## Proteome of human U87 glioblastoma cells expressing optogenetic LOV2-STIM1, kept in the dark (1 to 493 of 8395)

U87 MG glioblastoma cells were transduced with an adenovirus carrying LOV2-STIM1-mCherry. This light-sensitive version of the calcium sensor STIM1 opens store-operated CRAC (Orai) calcium channels in the plasma membrane when illuminated with blue light. These cells were kept in the dark as controls and were lysed whole for protein profiling.

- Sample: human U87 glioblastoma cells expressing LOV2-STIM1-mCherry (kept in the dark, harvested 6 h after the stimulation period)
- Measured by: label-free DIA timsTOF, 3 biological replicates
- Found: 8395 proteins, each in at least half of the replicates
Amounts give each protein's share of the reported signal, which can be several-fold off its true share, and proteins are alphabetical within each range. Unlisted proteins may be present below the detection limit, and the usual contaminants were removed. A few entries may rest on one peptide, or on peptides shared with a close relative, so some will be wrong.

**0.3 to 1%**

| symbol | description |
| --- | --- |
| ANXA1 | Annexin A1 |
| ANXA5 | Annexin A5 |
| EIF4A1 | Eukaryotic initiation factor 4A-I |
| FLNA | Filamin-A |
| H1-4 | Histone H1.4 |
| H2AC20 | Histone H2A type 2-C |
| H2AC21 | Histone H2A type 2-B |
| H4C1 | Histone H4 |
| HNRNPA1 | Heterogeneous nuclear ribonucleoprotein A1 |
| HSP90AB1 | Heat shock protein HSP 90-beta |
| LDHA | L-lactate dehydrogenase A chain |
| LGALS1 | Galectin-1 |
| MDH2 | Malate dehydrogenase, mitochondrial |
| MSN | Moesin |
| PGAM1 | Phosphoglycerate mutase 1 |
| PKM | Pyruvate kinase PKM |
| PPIA | Peptidyl-prolyl cis-trans isomerase A |
| RPS27A | Ubiquitin-ribosomal protein eS31 fusion protein |
| TUBA1C | Tubulin alpha-1C chain |
| TUBB | Tubulin beta chain |
| VIM | Vimentin |

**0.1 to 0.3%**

| gene | description |
| --- | --- |
| ACTB | Actin, cytoplasmic 1 |
| ACTBL2 | Beta-actin-like protein 2 |
| ACTN1 | Alpha-actinin-1 |
| AHNAK | Neuroblast differentiation-associated protein AHNAK |
| AHNAK2 | Protein AHNAK2 |
| AKR1B1 | Aldo-keto reductase family 1 member B1 |
| ALDOA | Fructose-bisphosphate aldolase A |
| ANXA2 | Annexin A2 |
| ARF1 | ADP-ribosylation factor 1 |
| ATP5F1A | ATP synthase F(1) complex subunit alpha, mitochondrial |
| ATP5F1B | ATP synthase F(1) complex subunit beta, mitochondrial |
| CALM1 | Calmodulin-1 |
| CALU | Calumenin |
| CANX | Calnexin |
| CAP1 | Adenylyl cyclase-associated protein 1 |
| CCT3 | T-complex protein 1 subunit gamma |
| CCT8 | T-complex protein 1 subunit theta |
| CD44 | CD44 antigen |
| CFL1 | Cofilin-1 |
| CLIC1 | Chloride intracellular channel protein 1 |
| CLTC | Clathrin heavy chain 1 |
| COX4I1 | Cytochrome c oxidase subunit 4 isoform 1, mitochondrial |
| CS | Citrate synthase, mitochondrial |
| CTSD | Cathepsin D |
| CTTN | Src substrate cortactin |
| CYCS | Cytochrome c |
| DDOST | Dolichyl-diphosphooligosaccharide--protein glycosyltransferase 48 kDa subunit |
| DDX39A | ATP-dependent RNA helicase DDX39A |
| DDX5 | Probable ATP-dependent RNA helicase DDX5 |
| EEF1G | Elongation factor 1-gamma |
| EEF2 | Elongation factor 2 |
| EIF5A | Eukaryotic translation initiation factor 5A-1 |
| ENO1 | Alpha-enolase |
| FKBP10 | Peptidyl-prolyl cis-trans isomerase FKBP10 |
| FLNC | Filamin-C |
| FUS | RNA-binding protein FUS |
| GNAI2 | Guanine nucleotide-binding protein G(i) subunit alpha-2 |
| GSTO1 | Glutathione S-transferase omega-1 |
| H1-5 | Histone H1.5 |
| H2BC12L | Histone H2B type F-S |
| H3-7 | Histone H3-7 |
| HK1 | Hexokinase-1 |
| HLA-A | HLA class I histocompatibility antigen, A alpha chain |
| HNRNPA2B1 | Heterogeneous nuclear ribonucleoproteins A2/B1 |
| HNRNPC | Heterogeneous nuclear ribonucleoproteins C1/C2 |
| HNRNPD | Heterogeneous nuclear ribonucleoprotein D0 |
| HNRNPDL | Heterogeneous nuclear ribonucleoprotein D-like |
| HNRNPF | Heterogeneous nuclear ribonucleoprotein F |
| HNRNPH1 | Heterogeneous nuclear ribonucleoprotein H |
| HNRNPK | Heterogeneous nuclear ribonucleoprotein K |
| HNRNPM | Heterogeneous nuclear ribonucleoprotein M |
| HNRNPR | Heterogeneous nuclear ribonucleoprotein R |
| HNRNPU | Heterogeneous nuclear ribonucleoprotein U |
| HSP90AA1 | Heat shock protein HSP 90-alpha |
| HSP90B1 | Endoplasmin |
| HSPA5 | Endoplasmic reticulum chaperone BiP |
| HSPA8 | Heat shock cognate 71 kDa protein |
| HSPA9 | Stress-70 protein, mitochondrial |
| HSPD1 | 60 kDa heat shock protein, mitochondrial |
| HSPE1 | 10 kDa heat shock protein, mitochondrial |
| ITGB1 | Integrin beta-1 |
| KPNB1 | Importin subunit beta-1 |
| LDHB | L-lactate dehydrogenase B chain |
| LMNA | Prelamin-A/C |
| LRRC59 | Leucine-rich repeat-containing protein 59 |
| MVP | Major vault protein |
| MYH9 | Myosin-9 |
| MYL6 | Myosin light polypeptide 6 |
| NME2 | Nucleoside diphosphate kinase B |
| NT5E | 5'-nucleotidase |
| P4HB | Protein disulfide-isomerase |
| PABPC1 | Polyadenylate-binding protein 1 |
| PARK7 | Parkinson disease protein 7 |
| PCBP1 | Poly(rC)-binding protein 1 |
| PCBP2 | Poly(rC)-binding protein 2 |
| PDIA3 | Protein disulfide-isomerase A3 |
| PDIA4 | Protein disulfide-isomerase A4 |
| PDIA6 | Protein disulfide-isomerase A6 |
| PGK1 | Phosphoglycerate kinase 1 |
| PHB1 | Prohibitin 1 |
| PHB2 | Prohibitin-2 |
| PLEC | Plectin |
| PPIB | Peptidyl-prolyl cis-trans isomerase B |
| PRDX1 | Peroxiredoxin-1 |
| PRDX5 | Peroxiredoxin-5, mitochondrial |
| PRDX6 | Peroxiredoxin-6 |
| PSAP | Prosaposin |
| RAB10 | Ras-related protein Rab-10 |
| RAB1B | Ras-related protein Rab-1B |
| RAB7A | Ras-related protein Rab-7a |
| RCN1 | Reticulocalbin-1 |
| RPL10A | Large ribosomal subunit protein uL1 |
| RPL12 | Large ribosomal subunit protein uL11 |
| RPL14 | Large ribosomal subunit protein eL14 |
| RPL23 | Large ribosomal subunit protein uL14 |
| RPL23A | Large ribosomal subunit protein uL23 |
| RPL26 | Large ribosomal subunit protein uL24 |
| RPL27 | Large ribosomal subunit protein eL27 |
| RPL27A | Large ribosomal subunit protein uL15 |
| RPL3 | Large ribosomal subunit protein uL3 |
| RPL31 | Large ribosomal subunit protein eL31 |
| RPL4 | Large ribosomal subunit protein uL4 |
| RPL7 | Large ribosomal subunit protein uL30 |
| RPLP0 | Large ribosomal subunit protein uL10 |
| RPLP1 | Large ribosomal subunit protein P1 |
| RPLP2 | Large ribosomal subunit protein P2 |
| RPN1 | Dolichyl-diphosphooligosaccharide--protein glycosyltransferase subunit 1 |
| RPS10 | Small ribosomal subunit protein eS10 |
| RPS12 | Small ribosomal subunit protein eS12 |
| RPS13 | Small ribosomal subunit protein uS15 |
| RPS16 | Small ribosomal subunit protein uS9 |
| RPS18 | Small ribosomal subunit protein uS13 |
| RPS19 | Small ribosomal subunit protein eS19 |
| RPS28 | Small ribosomal subunit protein eS28 |
| RPS3 | Small ribosomal subunit protein uS3 |
| RPS3A | Small ribosomal subunit protein eS1 |
| RPS4X | Small ribosomal subunit protein eS4, X isoform |
| RPS7 | Small ribosomal subunit protein eS7 |
| RPS9 | Small ribosomal subunit protein uS4 |
| RPSA | Small ribosomal subunit protein uS2 |
| SEC22B | Vesicle-trafficking protein SEC22b |
| SLC25A5 | ADP/ATP translocase 2 |
| SND1 | Staphylococcal nuclease domain-containing protein 1 |
| SNRPE | Small nuclear ribonucleoprotein E |
| SRSF1 | Serine/arginine-rich splicing factor 1 |
| SRSF3 | Serine/arginine-rich splicing factor 3 |
| SYNCRIP | Heterogeneous nuclear ribonucleoprotein Q |
| TAGLN2 | Transgelin-2 |
| TLN1 | Talin-1 |
| TMED10 | Transmembrane emp24 domain-containing protein 10 |
| TMED9 | Transmembrane emp24 domain-containing protein 9 |
| TPI1 | Triosephosphate isomerase |
| TPM4 | Tropomyosin alpha-4 chain |
| TPT1 | Translationally-controlled tumor protein |
| TUBA4A | Tubulin alpha-4A chain |
| TUBB3 | Tubulin beta-3 chain |
| TUBB6 | Tubulin beta-6 chain |
| VAT1 | Synaptic vesicle membrane protein VAT-1 homolog |
| VCP | Transitional endoplasmic reticulum ATPase |
| XRCC6 | X-ray repair cross-complementing protein 6 |
| YWHAE | 14-3-3 protein epsilon |
| YWHAQ | 14-3-3 protein theta |

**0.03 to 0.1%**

| symbol | name |
| --- | --- |
| ABCF2 | ATP-binding cassette sub-family F member 2 |
| ACLY | ATP-citrate synthase |
| ACSL3 | Fatty acid CoA ligase Acsl3 |
| ACSL4 | Long-chain-fatty-acid--CoA ligase 4 |
| ACTA2 | Actin, aortic smooth muscle |
| ACTN4 | Alpha-actinin-4 |
| ACTR3 | Actin-related protein 3 |
| AHCY | Adenosylhomocysteinase |
| AK4 | Adenylate kinase 4, mitochondrial |
| AKR1A1 | Aldo-keto reductase family 1 member A1 |
| ALYREF | THO complex subunit 4 |
| ANXA6 | Annexin A6 |
| AP2A1 | AP-2 complex subunit alpha-1 |
| AP2M1 | AP-2 complex subunit mu |
| APEX1 | DNA repair nuclease/redox regulator APEX1 |
| APRT | Adenine phosphoribosyltransferase |
| ARF4 | ADP-ribosylation factor 4 |
| ARHGDIA | Rho GDP-dissociation inhibitor 1 |
| ARL6IP5 | PRA1 family protein 3 |
| ARPC1B | Actin-related protein 2/3 complex subunit 1B |
| ARPC2 | Actin-related protein 2/3 complex subunit 2 |
| ATIC | Bifunctional purine biosynthesis protein ATIC |
| ATL3 | Atlastin-3 |
| ATP1A1 | Sodium/potassium-transporting ATPase subunit alpha-1 |
| ATP1B1 | Sodium/potassium-transporting ATPase subunit beta-1 |
| ATP1B3 | Sodium/potassium-transporting ATPase subunit beta-3 |
| ATP5F1C | ATP synthase F(1) complex subunit gamma, mitochondrial |
| ATP5MF | ATP synthase F(0) complex subunit f, mitochondrial |
| ATP5MG | ATP synthase F(0) complex subunit g, mitochondrial |
| ATP5PB | ATP synthase peripheral stalk subunit b, mitochondrial |
| ATP5PO | ATP synthase peripheral stalk subunit OSCP, mitochondrial |
| BSG | Basigin |
| C1QBP | Complement component 1 Q subcomponent-binding protein, mitochondrial |
| CALR | Calreticulin |
| CAPZA1 | F-actin-capping protein subunit alpha-1 |
| CAPZB | F-actin-capping protein subunit beta |
| CAVIN1 | Caveolae-associated protein 1 |
| CCT2 | T-complex protein 1 subunit beta |
| CCT4 | T-complex protein 1 subunit delta |
| CCT5 | T-complex protein 1 subunit epsilon |
| CCT6A | T-complex protein 1 subunit zeta |
| CCT7 | T-complex protein 1 subunit eta |
| CDC37 | Hsp90 co-chaperone Cdc37 |
| CDC42 | Cell division control protein 42 homolog |
| CHP1 | Calcineurin B homologous protein 1 |
| COMT | Catechol O-methyltransferase |
| COPA | Coatomer subunit alpha |
| CORO1B | Coronin-1B |
| CORO1C | Coronin-1C |
| CPOX | Oxygen-dependent coproporphyrinogen-III oxidase, mitochondrial |
| CRYZ | Quinone oxidoreductase |
| CSE1L | Exportin-2 |
| CSRP1 | Cysteine and glycine-rich protein 1 |
| CSTB | Cystatin-B |
| CTSB | Cathepsin B |
| CYB5B | Cytochrome b5 type B |
| CYB5R3 | NADH-cytochrome b5 reductase 3 |
| DARS1 | Aspartate--tRNA ligase, cytoplasmic |
| DCTN2 | Dynactin subunit 2 |
| DDX1 | ATP-dependent RNA helicase DDX1 |
| DDX17 | Probable ATP-dependent RNA helicase DDX17 |
| DDX21 | Nucleolar RNA helicase 2 |
| DDX3X | ATP-dependent RNA helicase DDX3X |
| DDX6 | Probable ATP-dependent RNA helicase DDX6 |
| DHX9 | ATP-dependent RNA helicase A |
| DLST | Dihydrolipoyllysine-residue succinyltransferase component of 2-oxoglutarate dehydrogenase complex, mitochondrial |
| DYNC1H1 | Cytoplasmic dynein 1 heavy chain 1 |
| DYNLL1 | Dynein light chain 1, cytoplasmic |
| EEF1B2 | Elongation factor 1-beta |
| EEF1D | Elongation factor 1-delta |
| EHD1 | EH domain-containing protein 1 |
| EIF2S1 | Eukaryotic translation initiation factor 2 subunit 1 |
| EIF2S3 | Eukaryotic translation initiation factor 2 subunit 3 |
| EIF3A | Eukaryotic translation initiation factor 3 subunit A |
| EIF3B | Eukaryotic translation initiation factor 3 subunit B |
| EIF3CL | Eukaryotic translation initiation factor 3 subunit C-like protein |
| EIF4A3 | Eukaryotic initiation factor 4A-III |
| EIF4G1 | Eukaryotic translation initiation factor 4 gamma 1 |
| EIF4G2 | Eukaryotic translation initiation factor 4 gamma 2 |
| EIF5 | Eukaryotic translation initiation factor 5 |
| ERP29 | Endoplasmic reticulum resident protein 29 |
| ESYT1 | Extended synaptotagmin-1 |
| ETF1 | Eukaryotic peptide chain release factor subunit 1 |
| ETFA | Electron transfer flavoprotein subunit alpha, mitochondrial |
| ETHE1 | Persulfide dioxygenase ETHE1, mitochondrial |
| EWSR1 | RNA-binding protein EWS |
| EZR | Ezrin |
| FAU | Ubiquitin-like FUBI-ribosomal protein eS30 fusion protein |
| FBL | rRNA 2'-O-methyltransferase fibrillarin |
| FLNB | Filamin-B |
| FSCN1 | Fascin |
| G3BP1 | Ras GTPase-activating protein-binding protein 1 |
| G6PD | Glucose-6-phosphate 1-dehydrogenase |
| GANAB | Neutral alpha-glucosidase AB |
| GAPDH | Glyceraldehyde-3-phosphate dehydrogenase |
| GARS1 | Glycine--tRNA ligase |
| GDI2 | Rab GDP dissociation inhibitor beta |
| GET3 | ATPase GET3 |
| GFPT2 | Glutamine--fructose-6-phosphate aminotransferase [isomerizing] 2 |
| GLRX3 | Glutaredoxin-3 |
| GNAI3 | Guanine nucleotide-binding protein G(i) subunit alpha-3 |
| GNB2 | Guanine nucleotide-binding protein G(I)/G(S)/G(T) subunit beta-2 |
| GNG12 | Guanine nucleotide-binding protein G(I)/G(S)/G(O) subunit gamma-12 |
| GOT2 | Aspartate aminotransferase, mitochondrial |
| GPI | Glucose-6-phosphate isomerase |
| H2AZ1 | Histone H2A.Z |
| H2BC17 | Histone H2B type 1-O |
| H3C1 | Histone H3.1 |
| HADH | Hydroxyacyl-coenzyme A dehydrogenase, mitochondrial |
| HADHA | Trifunctional enzyme subunit alpha, mitochondrial |
| HADHB | Trifunctional enzyme subunit beta, mitochondrial |
| HEXB | Beta-hexosaminidase subunit beta |
| HLA-C | HLA class I histocompatibility antigen, C alpha chain |
| HMOX1 | Heme oxygenase 1 |
| HNRNPA3 | Heterogeneous nuclear ribonucleoprotein A3 |
| HNRNPAB | Heterogeneous nuclear ribonucleoprotein A/B |
| HNRNPL | Heterogeneous nuclear ribonucleoprotein L |
| HP1BP3 | Heterochromatin protein 1-binding protein 3 |
| HPCAL1 | Hippocalcin-like protein 1 |
| HSD17B10 | 3-hydroxyacyl-CoA dehydrogenase type-2 |
| HSD17B12 | Very-long-chain 3-oxoacyl-CoA reductase |
| HSPA1L | Heat shock 70 kDa protein 1-like |
| HSPB1 | Heat shock protein beta-1 |
| IDH2 | Isocitrate dehydrogenase [NADP], mitochondrial |
| IGF2BP3 | Insulin-like growth factor 2 mRNA-binding protein 3 |
| ILF2 | Interleukin enhancer-binding factor 2 |
| ILF3 | Interleukin enhancer-binding factor 3 |
| ILK | Scaffold protein ILK |
| IMMT | MICOS complex subunit MIC60 |
| IMPDH2 | Inosine-5'-monophosphate dehydrogenase 2 |
| IPO5 | Importin-5 |
| IQGAP1 | Ras GTPase-activating-like protein IQGAP1 |
| ITGA3 | Integrin alpha-3 |
| ITGA5 | Integrin alpha-5 |
| KATNAL2 | Katanin p60 ATPase-containing subunit A-like 2 |
| KHSRP | Far upstream element-binding protein 2 |
| KPNA2 | Importin subunit alpha-1 |
| KYNU | Kynureninase |
| LAMP2 | Lysosome-associated membrane glycoprotein 2 |
| LGALS3 | Galectin-3 |
| LMNB2 | Lamin-B2 |
| LONP1 | Lon protease homolog, mitochondrial |
| LRPPRC | Leucine-rich PPR motif-containing protein, mitochondrial |
| MACROH2A1 | Core histone macro-H2A.1 |
| MAP1B | Microtubule-associated protein 1B |
| MAP4 | Microtubule-associated protein 4 |
| MATR3 | Matrin-3 |
| MCM3 | DNA replication licensing factor MCM3 |
| MCM5 | DNA replication licensing factor MCM5 |
| MCM7 | DNA replication licensing factor MCM7 |
| MIF | Macrophage migration inhibitory factor |
| MT-CO2 | Cytochrome c oxidase subunit 2 |
| MTHFD1 | C-1-tetrahydrofolate synthase, cytoplasmic |
| MYL12B | Myosin regulatory light chain 12B |
| MYOF | Myoferlin |
| NACA | Nascent polypeptide-associated complex subunit alpha, muscle-specific form |
| NAMPT | Nicotinamide phosphoribosyltransferase |
| NAP1L1 | Nucleosome assembly protein 1-like 1 |
| NCEH1 | Neutral cholesterol ester hydrolase 1 |
| NCL | Nucleolin |
| NDUFA13 | NADH dehydrogenase [ubiquinone] 1 alpha subcomplex subunit 13 |
| NDUFV2 | NADH dehydrogenase [ubiquinone] flavoprotein 2, mitochondrial |
| NME1 | Nucleoside diphosphate kinase A |
| NOLC1 | Nucleolar and coiled-body phosphoprotein 1 |
| NONO | Non-POU domain-containing octamer-binding protein |
| NOP2 | 28S rRNA (cytosine(4447)-C(5))-methyltransferase |
| NOP58 | Nucleolar protein 58 |
| NPC1 | NPC intracellular cholesterol transporter 1 |
| NPM1 | Nucleophosmin |
| NQO1 | NAD(P)H dehydrogenase [quinone] 1 |
| NSDHL | Sterol-4-alpha-carboxylate 3-dehydrogenase, decarboxylating |
| NUCB2 | Nucleobindin-2 |
| NUDC | Nuclear migration protein nudC |
| OCIAD2 | OCIA domain-containing protein 2 |
| OGDH | 2-oxoglutarate dehydrogenase complex component E1 |
| PA2G4 | Proliferation-associated protein 2G4 |
| PABPC4 | Polyadenylate-binding protein 4 |
| PABPN1 | Polyadenylate-binding protein 2 |
| PAICS | Bifunctional phosphoribosylaminoimidazole carboxylase/phosphoribosylaminoimidazole succinocarboxamide synthetase |
| PARP1 | Poly [ADP-ribose] polymerase 1 |
| PDLIM1 | PDZ and LIM domain protein 1 |
| PDLIM5 | PDZ and LIM domain protein 5 |
| PDLIM7 | PDZ and LIM domain protein 7 |
| PEBP1 | Phosphatidylethanolamine-binding protein 1 |
| PFKP | ATP-dependent 6-phosphofructokinase, platelet type |
| PFN1 | Profilin-1 |
| PGRMC1 | Membrane-associated progesterone receptor component 1 |
| PGRMC2 | Membrane-associated progesterone receptor component 2 |
| PHGDH | D-3-phosphoglycerate dehydrogenase |
| PLCH1 | 1-phosphatidylinositol 4,5-bisphosphate phosphodiesterase eta-1 |
| PLIN3 | Perilipin-3 |
| PLS3 | Plastin-3 |
| PPIF | Peptidyl-prolyl cis-trans isomerase F, mitochondrial |
| PPP2CB | Serine/threonine-protein phosphatase 2A catalytic subunit beta isoform |
| PPP2R1A | Serine/threonine-protein phosphatase 2A 65 kDa regulatory subunit A alpha isoform |
| PRDX3 | Thioredoxin-dependent peroxide reductase, mitochondrial |
| PRKCSH | Glucosidase 2 subunit beta |
| PRKDC | DNA-dependent protein kinase catalytic subunit |
| PRPF19 | Pre-mRNA-processing factor 19 |
| PSMA1 | Proteasome subunit alpha type-1 |
| PSMA5 | Proteasome subunit alpha type-5 |
| PSMA6 | Proteasome subunit alpha type-6 |
| PSMB2 | Proteasome subunit beta type-2 |
| PSMC2 | 26S proteasome regulatory subunit 7 |
| PSMC3 | 26S proteasome regulatory subunit 6A |
| PSMC4 | 26S proteasome regulatory subunit 6B |
| PSMD13 | 26S proteasome non-ATPase regulatory subunit 13 |
| PSMD6 | 26S proteasome non-ATPase regulatory subunit 6 |
| PTBP1 | Polypyrimidine tract-binding protein 1 |
| PUF60 | Poly(U)-binding-splicing factor PUF60 |
| RAB11B | Ras-related protein Rab-11B |
| RAB14 | Ras-related protein Rab-14 |
| RAB18 | Ras-related protein Rab-18 |
| RAB2A | Ras-related protein Rab-2A |
| RAB5C | Ras-related protein Rab-5C |
| RAC1 | Ras-related C3 botulinum toxin substrate 1 |
| RAC2 | Ras-related C3 botulinum toxin substrate 2 |
| RACK1 | Small ribosomal subunit protein RACK1 |
| RALY | RNA-binding protein Raly |
| RAN | GTP-binding nuclear protein Ran |
| RAP1B | Ras-related protein Rap-1b |
| RARS1 | Arginine--tRNA ligase, cytoplasmic |
| RBBP7 | Histone-binding protein RBBP7 |
| RBM3 | RNA-binding protein 3 |
| RBMX | RNA-binding motif protein, X chromosome |
| RDH11 | Retinol dehydrogenase 11 |
| RHOA | Transforming protein RhoA |
| RHOC | Rho-related GTP-binding protein RhoC |
| RNH1 | Ribonuclease inhibitor |
| RPL10 | Large ribosomal subunit protein uL16 |
| RPL11 | Large ribosomal subunit protein uL5 |
| RPL13 | Large ribosomal subunit protein eL13 |
| RPL15 | Large ribosomal subunit protein eL15 |
| RPL17 | Large ribosomal subunit protein uL22 |
| RPL18 | Large ribosomal subunit protein eL18 |
| RPL21 | Large ribosomal subunit protein eL21 |
| RPL22 | Large ribosomal subunit protein eL22 |
| RPL24 | Large ribosomal subunit protein eL24 |
| RPL32 | Large ribosomal subunit protein eL32 |
| RPL36 | Large ribosomal subunit protein eL36 |
| RPL38 | Large ribosomal subunit protein eL38 |
| RPL5 | Large ribosomal subunit protein uL18 |
| RPL6 | Large ribosomal subunit protein eL6 |
| RPL7A | Large ribosomal subunit protein eL8 |
| RPL8 | Large ribosomal subunit protein uL2 |
| RPN2 | Dolichyl-diphosphooligosaccharide--protein glycosyltransferase subunit 2 |
| RPS11 | Small ribosomal subunit protein uS17 |
| RPS14 | Small ribosomal subunit protein uS11 |
| RPS15 | Small ribosomal subunit protein uS19 |
| RPS15A | Small ribosomal subunit protein uS8 |
| RPS17 | Small ribosomal subunit protein eS17 |
| RPS2 | Small ribosomal subunit protein uS5 |
| RPS20 | Small ribosomal subunit protein uS10 |
| RPS23 | Small ribosomal subunit protein uS12 |
| RPS24 | Small ribosomal subunit protein eS24 |
| RPS27 | Small ribosomal subunit protein eS27 |
| RPS5 | Small ribosomal subunit protein uS7 |
| RPS6 | Small ribosomal subunit protein eS6 |
| RPS8 | Small ribosomal subunit protein eS8 |
| RTN4 | Reticulon-4 |
| RTRAF | RNA transcription, translation and transport factor protein |
| RUVBL1 | RuvB-like 1 |
| S100A10 | Protein S100-A10 |
| S100A6 | Protein S100-A6 |
| SAR1A | Small COPII coat GTPase SAR1A |
| SDHB | Succinate dehydrogenase [ubiquinone] iron-sulfur subunit, mitochondrial |
| SEC11A | Signal peptidase complex catalytic subunit SEC11A |
| SEPTIN2 | Septin-2 |
| SERPINB2 | Plasminogen activator inhibitor 2 |
| SERPINH1 | Serpin H1 |
| SF3A1 | Splicing factor 3A subunit 1 |
| SF3B3 | Splicing factor 3B subunit 3 |
| SFPQ | Splicing factor, proline- and glutamine-rich |
| SH3BGRL3 | SH3 domain-binding glutamic acid-rich-like protein 3 |
| SHMT2 | Serine hydroxymethyltransferase, mitochondrial |
| SLC25A3 | Solute carrier family 25 member 3 |
| SNRNP70 | U1 small nuclear ribonucleoprotein 70 kDa |
| SNRPB | Small nuclear ribonucleoprotein-associated proteins B and B' |
| SNRPD3 | Small nuclear ribonucleoprotein Sm D3 |
| SOD2 | Superoxide dismutase [Mn], mitochondrial |
| SQOR | Sulfide:quinone oxidoreductase, mitochondrial |
| SQSTM1 | Sequestosome-1 |
| SRM | Spermidine synthase |
| SRP14 | Signal recognition particle 14 kDa protein |
| SRP9 | Signal recognition particle 9 kDa protein |
| SRSF5 | Serine/arginine-rich splicing factor 5 |
| SRSF7 | Serine/arginine-rich splicing factor 7 |
| SSR1 | Translocon-associated protein subunit alpha |
| SSR4 | Translocon-associated protein subunit delta |
| STEAP3 | Metalloreductase STEAP3 |
| STIP1 | Stress-induced-phosphoprotein 1 |
| STMN1 | Stathmin |
| STOML2 | Stomatin-like protein 2, mitochondrial |
| STON2 | Stonin-2 |
| STRBP | Spermatid perinuclear RNA-binding protein |
| SUB1 | Activated RNA polymerase II transcriptional coactivator p15 |
| SURF4 | Surfeit locus protein 4 |
| TARDBP | TAR DNA-binding protein 43 |
| TCP1 | T-complex protein 1 subunit alpha |
| TECR | Very-long-chain enoyl-CoA reductase |
| TFRC | Transferrin receptor protein 1 |
| TKT | Transketolase |
| TMEM109 | Voltage-gated monoatomic cation channel TMEM109 |
| TMEM43 | Transmembrane protein 43 |
| TOMM22 | Mitochondrial import receptor subunit TOM22 homolog |
| TPD52L2 | Tumor protein D54 |
| TPM3 | Tropomyosin alpha-3 chain |
| TRIM28 | Transcription intermediary factor 1-beta |
| TUFM | Elongation factor Tu, mitochondrial |
| TXN | Thioredoxin |
| TXNRD1 | Thioredoxin reductase 1, cytoplasmic |
| U2AF2 | Splicing factor U2AF 65 kDa subunit |
| UBA1 | Ubiquitin-like modifier-activating enzyme 1 |
| UBE2D3 | Ubiquitin-conjugating enzyme E2 D3 |
| UBE2V1 | Ubiquitin-conjugating enzyme E2 variant 1 |
| UBE2V2 | Ubiquitin-conjugating enzyme E2 variant 2 |
| UCHL1 | Ubiquitin carboxyl-terminal hydrolase isozyme L1 |
| UFM1 | Ubiquitin-fold modifier 1 |
| UQCRC1 | Cytochrome b-c1 complex subunit 1, mitochondrial |
| UQCRC2 | Cytochrome b-c1 complex subunit 2, mitochondrial |
| VAPA | Vesicle-associated membrane protein-associated protein A |
| VCL | Vinculin |
| VDAC1 | Non-selective voltage-gated ion channel VDAC1 |
| VDAC2 | Non-selective voltage-gated ion channel VDAC2 |
| VDAC3 | Non-selective voltage-gated ion channel VDAC3 |
| VN1R5 | Vomeronasal type-1 receptor 5 |
| WDR1 | WD repeat-containing protein 1 |
| XRCC5 | X-ray repair cross-complementing protein 5 |
| YWHAZ | 14-3-3 protein zeta/delta |
| ZNF638 | Zinc finger protein 638 |

Glycolytic enzymes (LDHA, PKM, PGAM1, ENO1, PGK1, ALDOA), histones, ribosomal proteins and cytoskeletal proteins head the list. High vimentin, galectin-1 and annexins fit the mesenchymal character of this line, and neuronal beta-3 tubulin (TUBB3) is also prominent.